**MOT6, EF-hand domain-containing protein, Chlamydomonas reinhardtii [CHLRE_03g197500v5]**

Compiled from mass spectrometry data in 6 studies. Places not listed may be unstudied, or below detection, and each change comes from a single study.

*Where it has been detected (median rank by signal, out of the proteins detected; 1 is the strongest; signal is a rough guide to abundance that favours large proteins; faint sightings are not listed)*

- cultured cells: no. 560 of 2400 (6 studies, 490 to 680)

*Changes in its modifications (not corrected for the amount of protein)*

- S32 phosphorylation (CHLRE_03g197500v5): Chlamydomonas reinhardtii cells grown photoautotrophically in TP medium (strains CC-124, CC-125 and CC-4375 IFT46::YFP) | high light for 24 h vs normal light | 3.2× higher (n=12)
- S417 phosphorylation (CHLRE_03g197500v5): Chlamydomonas reinhardtii cells grown photoautotrophically in TP medium (strains CC-124, CC-125 and CC-4375 IFT46::YFP) | high light for 24 h vs normal light | 2.7× higher (n=12)
- T410 phosphorylation (CHLRE_03g197500v5): Chlamydomonas reinhardtii cells grown photoautotrophically in TP medium (strains CC-124, CC-125 and CC-4375 IFT46::YFP) | high light for 24 h vs normal light | 3.4× higher (n=12)